== WBGene00001971 in Caenorhabditis elegans ==

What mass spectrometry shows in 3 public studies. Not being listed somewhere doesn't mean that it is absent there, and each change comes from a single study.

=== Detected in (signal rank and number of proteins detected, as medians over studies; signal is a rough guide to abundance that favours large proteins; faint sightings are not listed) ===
* gravid adult; rank 1400 of 3400 (1 study)

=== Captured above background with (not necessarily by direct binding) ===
* anti-PID-1 immunoprecipitations from nongravid adult Caenorhabditis elegans extracts; PID-1 immunoprecipitation from wild type vs from pid-1 mutant: 3-fold (n=4)
* biotinylated DNA pull-downs from nuclear-enriched extracts of gravid adult Caenorhabditis elegans; telomeric DNA (TTAGGC)n pull-down vs control DNA (AGGTCA)n pull-down: 3.4-fold (n=8, technical repeats)